**Lsm6 – U6 snRNA-associated Sm-like protein LSm6, Rattus norvegicus**

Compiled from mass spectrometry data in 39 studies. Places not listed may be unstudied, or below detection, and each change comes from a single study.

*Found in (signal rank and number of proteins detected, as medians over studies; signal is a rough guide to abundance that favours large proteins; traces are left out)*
glomerulus | no. 940 of 6200 (1 study)
cardiomyocytes | no. 900 of 4000 (1 study)
kidney tubules | no. 1200 of 5900 (1 study)
heart primordium | no. 1400 of 7200 (1 study)
bone marrow mesenchymal stromal cells | no. 1600 of 7300 (1 study)
primitive heart tube | no. 1700 of 7100 (1 study)
INS-1E cells | no. 1900 of 6300 (2 studies, 1300 to 2500)
PC12 cells | no. 1500 of 3700 (2 studies, 1100 to 1900)
testis | no. 1700 of 4400 (2 studies, 1400 to 2100)
thymus | no. 1600 of 3800 (1 study)
cerebral cortex | no. 1700 of 3900 (1 study)
kidney | no. 2400 of 7300 (3 studies, 2000 to 3400)
cultured neuronal cells | no. 2300 of 6300 (1 study)
right atrium | no. 2300 of 5700 (1 study)
medial prefrontal cortex | no. 2100 of 4500 (1 study)
nucleus accumbens | no. 2400 of 5900 (2 studies, 1900 to 2900)
hippocampus | no. 2800 of 8000 (3 studies, 2500 to 3200)
atrial cardiomyocytes | no. 2100 of 4400 (1 study)
NR8383 cells | no. 2500 of 6000 (1 study)
liver | no. 2200 of 4600 (3 studies, 1800 to 2400)
brain | no. 2400 of 5400 (2 studies, 1700 to 3100)
lung | no. 2300 of 5100 (1 study)
left atrium | no. 2500 of 5600 (1 study)
ovary | no. 1600 of 2400 (1 study)
frontal cortex | no. 2600 of 5800 (2 studies, 2400 to 2800)
submandibular gland | no. 2400 of 4700 (1 study)
right ventricle | no. 2700 of 5300 (1 study)
left ventricle | no. 2800 of 5400 (1 study)
heart | no. 3300 of 6400 (3 studies, 2300 to 3800)
trigeminal ganglion | no. 2900 of 4800 (1 study)
spinal cord | no. 3600 of 6700 (2 studies, 2900 to 4200)
INS-1 cells | no. 3300 of 5000 (1 study)
cortical neurons | no. 3300 of 4700 (1 study)
neurointermediate lobe of pituitary | no. 4500 of 7400 (2 studies, 4200 to 4800)

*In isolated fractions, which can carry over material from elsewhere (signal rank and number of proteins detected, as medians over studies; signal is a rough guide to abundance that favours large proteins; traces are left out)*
INS-1E cells, nucleus | no. 1600 of 9300 (1 study)
INS-1E cells, cytoplasm | no. 1700 of 6800 (1 study)

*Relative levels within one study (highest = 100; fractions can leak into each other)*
testis 100, lung 79, kidney 42, skeletal muscle 37
fractions of INS-1E cells: nucleus 100, cytoplasm 71, whole 41, membranes 13

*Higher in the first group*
amphetamine (4 mg/kg daily, 10 days) vs saline control — liver microsomal fraction of adult male Wistar rats — 2.1-fold (n=3)

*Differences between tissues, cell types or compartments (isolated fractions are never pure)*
membrane fraction vs total lysate — Rattus norvegicus INS-1E cells — 3.8-fold lower (n=3)
nucleus vs total lysate — Rattus norvegicus INS-1E cells — 2.2-fold higher (n=3)
lung vs kidney — Rattus norvegicus — 1.7-fold higher (n=4)
testis vs kidney — Rattus norvegicus — 2.5-fold higher (n=4)